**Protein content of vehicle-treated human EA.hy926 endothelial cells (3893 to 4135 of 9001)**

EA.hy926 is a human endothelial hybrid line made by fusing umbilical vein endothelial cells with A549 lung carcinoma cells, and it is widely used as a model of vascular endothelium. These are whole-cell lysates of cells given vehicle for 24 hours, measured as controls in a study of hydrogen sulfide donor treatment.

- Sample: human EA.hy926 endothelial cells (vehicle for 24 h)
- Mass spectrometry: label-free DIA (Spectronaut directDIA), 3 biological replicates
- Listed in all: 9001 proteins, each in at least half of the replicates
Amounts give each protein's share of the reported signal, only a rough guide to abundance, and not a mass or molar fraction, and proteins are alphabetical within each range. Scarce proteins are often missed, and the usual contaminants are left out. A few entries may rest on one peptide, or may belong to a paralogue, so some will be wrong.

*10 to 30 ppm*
symbol	accession	protein name
AARSD1	Q9BTE6	Alanyl-tRNA editing protein Aarsd1
ABCB7	O75027	Iron-sulfur clusters transporter ABCB7, mitochondrial
ABCB8	Q9NUT2	Mitochondrial potassium channel ATP-binding subunit
ABCD3	P28288	ATP-binding cassette sub-family D member 3
ACP2	P11117	Lysosomal acid phosphatase
ADD2	P35612	Beta-adducin
AKAP12	Q02952	A-kinase anchor protein 12
AKT3	Q9Y243	RAC-gamma serine/threonine-protein kinase
ARFIP2	P53365	Arfaptin-2
ARHGEF7	A0A2R8YG42	Rho guanine nucleotide exchange factor 7
ARID1B	Q8NFD5	AT-rich interactive domain-containing protein 1B
ATF2	P15336	Cyclic AMP-dependent transcription factor ATF-2
ATG101	Q9BSB4	Autophagy-related protein 101
ATP8	A0A023QZ89	ATP synthase protein 8
ATXN3	A0A2R8Y3X7	ubiquitinyl hydrolase 1
AURKB	Q96GD4	Aurora kinase B
B2R745	B2R745	Proton-coupled zinc antiporter SLC30A9, mitochondrial
BSCL2	Q96G97	Seipin
CADPS2	Q86UW7	Calcium-dependent secretion activator 2
CASP1	P29466	Caspase-1
CBR3	O75828	Carbonyl reductase [NADPH] 3
CCNH	P51946	Cyclin-H
CEP135	Q66GS9	Centrosomal protein of 135 kDa
CEP250	Q9BV73	Centrosome-associated protein CEP250
CHD3	Q12873	Chromodomain-helicase-DNA-binding protein 3
CHMP2B	Q9UQN3	Charged multivesicular body protein 2b
CHMP4A	Q9BY43	Charged multivesicular body protein 4a
CIC	Q96RK0	Protein capicua homolog
CLN8	Q9UBY8	Protein CLN8
CMTR2	Q8IYT2	Cap-specific mRNA (nucleoside-2'-O-)-methyltransferase 2
COG8	Q96MW5	Conserved oligomeric Golgi complex subunit 8
COMMD4	Q9H0A8	COMM domain-containing protein 4
COQ7	Q99807	NADPH-dependent 3-demethoxyubiquinone 3-hydroxylase, mitochondrial
COTL1	Q14019	Coactosin-like protein
CREBBP	Q92793	CREB-binding protein
CRIM1	Q9NZV1	Cysteine-rich motor neuron 1 protein
CROT	Q9UKG9	Peroxisomal carnitine O-octanoyltransferase
CSNK1E	P49674	Casein kinase I isoform epsilon
CSNK1G3	Q9Y6M4	Casein kinase I isoform gamma-3
CST1	P01037	Cystatin-SN
CTNNA2	P26232	Catenin alpha-2
CTSL	P07711	Procathepsin L
DDA1	Q9BW61	DET1- and DDB1-associated protein 1
DDX43	Q9NXZ2	Probable ATP-dependent RNA helicase DDX43
DERL2	Q9GZP9	Derlin-2
DNAH14	A0A804HLD3	Dynein axonemal heavy chain 14
DNLZ	Q5SXM8	DNL-type zinc finger protein
DTX3L	Q8TDB6	E3 ubiquitin-protein ligase DTX3L
DUS4L-BCAP29	A0A669KAY5	DUS4L-BCAP29 readthrough
EDC3	Q96F86	Enhancer of mRNA-decapping protein 3
EDEM3	Q9BZQ6	ER degradation-enhancing alpha-mannosidase-like protein 3
EHHADH	Q08426	Peroxisomal bifunctional enzyme
EHMT2	A0A0G2JIR1	Euchromatic histone lysine methyltransferase 2
EIF2B1	Q14232	Translation initiation factor eIF2B subunit alpha
EMC7	Q9NPA0	Endoplasmic reticulum membrane protein complex subunit 7
ENDOD1	O94919	Endonuclease domain-containing 1 protein
EP400	Q96L91	E1A-binding protein p400
EPS8	Q12929	Epidermal growth factor receptor kinase substrate 8
ERICH1	Q86X53	Glutamate-rich protein 1
EXOC3	O60645	Exocyst complex component 3
EXOSC3	Q9NQT5	Exosome complex component RRP40
EXT2	Q93063	Exostosin-2
F11R	Q9Y624	Junctional adhesion molecule A
FAM91A1	Q658Y4	Protein FAM91A1
FCHO2	Q0JRZ9	F-BAR domain only protein 2
FMR1	A0A8I5KT56	Fragile X messenger ribonucleoprotein 1
FTO	Q9C0B1	Alpha-ketoglutarate-dependent dioxygenase FTO
GGA2	Q9UJY4	ADP-ribosylation factor-binding protein GGA2
GGA3	Q9NZ52	ADP-ribosylation factor-binding protein GGA3
GNL3L	Q9NVN8	Guanine nucleotide-binding protein-like 3-like protein
GPNMB	Q14956	Transmembrane glycoprotein NMB
GRWD1	Q9BQ67	Glutamate-rich WD repeat-containing protein 1
GTF2E1	P29083	General transcription factor IIE subunit 1
GTF3C2	Q8WUA4	General transcription factor 3C polypeptide 2
GUSB	P08236	Beta-glucuronidase
HAPLN1	P10915	Hyaluronan and proteoglycan link protein 1
HDHD5	Q9BXW7	Haloacid dehalogenase-like hydrolase domain-containing 5
HLA-C	P10321	HLA class I histocompatibility antigen, C alpha chain
HLTF	Q14527	Helicase-like transcription factor
HSDL2	Q6YN16	Hydroxysteroid dehydrogenase-like protein 2
HSPA14	Q0VDF9	Heat shock 70 kDa protein 14
ICA1	Q05084	Islet cell autoantigen 1
IMP4	Q96G21	U3 small nucleolar ribonucleoprotein protein IMP4
INO80C	Q6PI98	INO80 complex subunit C
INTS3	Q68E01	Integrator complex subunit 3
INTS7	Q9NVH2	Integrator complex subunit 7
ISG15	P05161	Ubiquitin-like protein ISG15
KCTD5	Q9NXV2	BTB/POZ domain-containing protein KCTD5
KIDINS220	Q9ULH0	Kinase D-interacting substrate of 220 kDa
KLF16	Q9BXK1	Krueppel-like factor 16
LACTB2	Q53H82	Endoribonuclease LACTB2
LARS2	Q15031	Leucine--tRNA ligase, mitochondrial
LOC136321	A4D1Q5	Ribosomal protein L15
LOXL2	Q9Y4K0	Lysyl oxidase homolog 2
LRRC20	Q8TCA0	Leucine-rich repeat-containing protein 20
LRWD1	Q9UFC0	Leucine-rich repeat and WD repeat-containing protein 1
LSM5	Q9Y4Y9	U6 snRNA-associated Sm-like protein LSm5
LYRM4	Q9HD34	LYR motif-containing protein 4
MARK3	P27448	MAP/microtubule affinity-regulating kinase 3
MED1	Q15648	Mediator of RNA polymerase II transcription subunit 1
MED15	Q96RN5	Mediator of RNA polymerase II transcription subunit 15
MED17	Q9NVC6	Mediator of RNA polymerase II transcription subunit 17
MED25	M0QZQ2	Mediator of RNA polymerase II transcription subunit 25
MEF2A	A0A0S2Z417	Myocyte enhancer factor 2A isoform 4
METTL13	Q8N6R0	eEF1A lysine and N-terminal methyltransferase
MFF	Q9GZY8	Mitochondrial fission factor
MFN1	Q8IWA4	Mitofusin-1
MLLT1	Q03111	Protein ENL
MRPL51	Q4U2R6	Large ribosomal subunit protein mL51
MRPS35	P82673	Small ribosomal subunit protein mS35
MSI2	Q96DH6	RNA-binding protein Musashi homolog 2
MSMO1	Q15800	Methylsterol monooxygenase 1
MSRB3	F5H199	Peptide-methionine (R)-S-oxide reductase
MTMR6	Q9Y217	Phosphatidylinositol-3,5-bisphosphate 3-phosphatase MTMR6
MZT2B	Q6NZ67	Mitotic-spindle organizing protein 2B
NAA16	Q6N069	N-alpha-acetyltransferase 16, NatA auxiliary subunit
NAA25	Q14CX7	N-alpha-acetyltransferase 25, NatB auxiliary subunit
NAAA	Q02083	N-acylethanolamine-hydrolyzing acid amidase
NAB2	Q15742	NGFI-A-binding protein 2
NAV1	Q8NEY1	Neuron navigator 1
NCAPD3	A0A8I5KTD5	Non-SMC condensin II complex subunit D3
NCOA4	Q13772	Nuclear receptor coactivator 4
NDC1	Q9BTX1	Nucleoporin NDC1
NECAP1	Q8NC96	Adaptin ear-binding coat-associated protein 1
NMNAT1	Q9HAN9	Nicotinamide/nicotinic acid mononucleotide adenylyltransferase 1
NOP10	Q9NPE3	H/ACA ribonucleoprotein complex subunit 3
NRGN	Q92686	Neurogranin
NSMCE4A	Q9NXX6	Non-structural maintenance of chromosomes element 4 homolog A
NT5C3A	Q9H0P0	Cytosolic 5'-nucleotidase 3A
NVL	O15381	Nuclear valosin-containing protein-like
O00372	O00372	RNA-directed DNA polymerase
OSBPL11	Q9BXB4	Oxysterol-binding protein-related protein 11
PACSIN3	Q9UKS6	Protein kinase C and casein kinase substrate in neurons protein 3
PCCB	P05166	Propionyl-CoA carboxylase beta chain, mitochondrial
PDE3A	Q14432	cGMP-inhibited 3',5'-cyclic phosphodiesterase 3A
PEAK1	Q9H792	Inactive tyrosine-protein kinase PEAK1
PEX19	P40855	Peroxisomal biogenesis factor 19
PEX5	P50542	Peroxisomal targeting signal 1 receptor
PIGW	Q7Z7B1	Glucosaminyl-phosphatidylinositol-acyltransferase PIGW
PKP3	Q9Y446	Plakophilin-3
PLA2G7	Q13093	Platelet-activating factor acetylhydrolase
PLCD3	Q8N3E9	1-phosphatidylinositol 4,5-bisphosphate phosphodiesterase delta-3
PLEKHA6	Q9Y2H5	Pleckstrin homology domain-containing family A member 6
PM20D2	Q8IYS1	Xaa-Arg dipeptidase
POLE	Q07864	DNA polymerase epsilon catalytic subunit A
POLG	P54098	DNA polymerase subunit gamma-1
POLR2M	Q6EEV4	DNA-directed RNA polymerase II subunit GRINL1A, isoforms 4/5
PPM1B	O75688	Protein phosphatase 1B
PPP1R2	P41236	Protein phosphatase inhibitor 2
PRKAB1	Q9Y478	5'-AMP-activated protein kinase subunit beta-1
PRKCD	Q05655	Protein kinase C delta type
PRTFDC1	Q9NRG1	Phosphoribosyltransferase domain-containing protein 1
PTPRA	P18433	Receptor-type tyrosine-protein phosphatase alpha
PTPRG	P23470	Receptor-type tyrosine-protein phosphatase gamma
PXDN	Q92626	Peroxidasin homolog
Q59GX9	Q59GX9	Large ribosomal subunit protein uL18
RALBP1	Q15311	RalA-binding protein 1
RAPGEF2	Q9Y4G8	Rap guanine nucleotide exchange factor 2
RAPH1	Q70E73	Ras-associated and pleckstrin homology domains-containing protein 1
RARS2	Q5T160	Probable arginine--tRNA ligase, mitochondrial
RASIP1	Q5U651	Ras-interacting protein 1
RBL1	P28749	Retinoblastoma-like protein 1
RCC1L	Q96I51	RCC1-like G exchanging factor-like protein
RECQL5	O94762	ATP-dependent DNA helicase Q5
REXO4	Q9GZR2	RNA exonuclease 4
RIOK3	O14730	Serine/threonine-protein kinase RIO3
RIPOR1	Q6ZS17	Rho family-interacting cell polarization regulator 1
RNF121	Q9H920	E3 ubiquitin ligase RNF121
RNF149	Q8NC42	E3 ubiquitin-protein ligase RNF149
RPP40	O75818	Ribonuclease P protein subunit p40
RUFY1	Q96T51	RUN and FYVE domain-containing protein 1
RUFY2	Q8WXA3	RUN and FYVE domain-containing protein 2
S1PR1	P21453	Sphingosine 1-phosphate receptor 1
SCAF1	Q9H7N4	Splicing factor, arginine/serine-rich 19
SDR39U1	Q9NRG7	Epimerase family protein SDR39U1
SEL1L	Q9UBV2	Protein sel-1 homolog 1
SELENON	Q9NZV5	Selenoprotein N
SEPTIN6	Q14141	Septin-6
SHOC2	Q9UQ13	Leucine-rich repeat protein SHOC-2
SIL1	Q9H173	Nucleotide exchange factor SIL1
SIN3B	O75182	Paired amphipathic helix protein Sin3b
SLC35E1	Q96K37	Solute carrier family 35 member E1
SLC39A1	Q9NY26	Zinc transporter ZIP1
SLC39A13	Q96H72	Zinc transporter ZIP13
SLC43A3	Q8NBI5	Equilibrative nucleobase transporter 1
SLC7A1	P30825	High affinity cationic amino acid transporter 1
SLC9A1	P19634	Sodium/hydrogen exchanger 1
SLFN11	Q7Z7L1	Schlafen family member 11
SLX9	Q9NSI2	Ribosome biogenesis protein SLX9 homolog
SNX29	Q8TEQ0	Sorting nexin-29
SPPL2A	Q8TCT8	Signal peptide peptidase-like 2A
SPRYD4	Q8WW59	SPRY domain-containing protein 4
SRP19	P09132	Signal recognition particle 19 kDa protein
SRRM1	Q8IYB3	Serine/arginine repetitive matrix protein 1
SSBP3	Q9BWW4	Single-stranded DNA-binding protein 3
SSBP4	Q9BWG4	Single-stranded DNA-binding protein 4
STK25	O00506	Serine/threonine-protein kinase 25
STXBP3	O00186	Syntaxin-binding protein 3
SUZ12	Q15022	Polycomb protein SUZ12
TAF6	P49848	Transcription initiation factor TFIID subunit 6
TBC1D10B	Q4KMP7	TBC1 domain family member 10B
TCEAL1	Q15170	Transcription elongation factor A protein-like 1
TDRD3	Q9H7E2	Tudor domain-containing protein 3
TERF2IP	Q9NYB0	Telomeric repeat-binding factor 2-interacting protein 1
TES	Q9UGI8	Testin
TFB1M	Q8WVM0	Dimethyladenosine transferase 1, mitochondrial
TIMMDC1	Q9NPL8	Complex I assembly factor TIMMDC1, mitochondrial
TM4SF18	Q96CE8	Transmembrane 4 L6 family member 18
TMEM14C	Q9P0S9	Transmembrane protein 14C
TMEM160	Q9NX00	Transmembrane protein 160
TMEM237	Q96Q45	Transmembrane protein 237
TMEM50A	O95807	Transmembrane protein 50A
TMEM59	Q9BXS4	Transmembrane protein 59
TMF1	P82094	TATA element modulatory factor
TMPPE	Q6ZT21	Transmembrane protein with metallophosphoesterase domain
TNFAIP8	O95379	Tumor necrosis factor alpha-induced protein 8
TOM1L1	O75674	TOM1-like protein 1
TOMM5	Q8N4H5	Mitochondrial import receptor subunit TOM5 homolog
TPP1	O14773	Tripeptidyl-peptidase 1
TPRKB	Q9Y3C4	EKC/KEOPS complex subunit TPRKB
TRIM26	Q12899	Tripartite motif-containing protein 26
TRIQK	Q629K1	Triple QxxK/R motif-containing protein
TTC27	Q6P3X3	Tetratricopeptide repeat protein 27
TTYH3	Q9C0H2	Protein tweety homolog 3
UBE2E3	Q969T4	Ubiquitin-conjugating enzyme E2 E3
UBE2J1	Q9Y385	Ubiquitin-conjugating enzyme E2 J1
UBE2Q1	Q7Z7E8	Ubiquitin-conjugating enzyme E2 Q1
UBE2R2	Q712K3	Ubiquitin-conjugating enzyme E2 R2
UBL7	Q96S82	Ubiquitin-like protein 7
USP36	Q9P275	Ubiquitin carboxyl-terminal hydrolase 36
VAV2	P52735	Guanine nucleotide exchange factor VAV2
VCPIP1	Q96JH7	Deubiquitinating protein VCPIP1
VEZF1	Q14119	Vascular endothelial zinc finger 1
VIPAS39	Q9H9C1	Spermatogenesis-defective protein 39 homolog
VPS11	Q9H270	Vacuolar protein sorting-associated protein 11 homolog
VPS33B	Q9H267	Vacuolar protein sorting-associated protein 33B
YY1	P25490	Transcriptional repressor protein YY1
ZBTB33	Q86T24	Transcriptional regulator Kaiso
ZC2HC1A	H0YAP0	Zinc finger C2HC-type containing 1A
ZFYVE16	Q7Z3T8	Zinc finger FYVE domain-containing protein 16
ZMAT2	Q96NC0	Zinc finger matrin-type protein 2
ZNF512B	Q96KM6	Zinc finger protein 512B
ZNF687	Q8N1G0	Zinc finger protein 687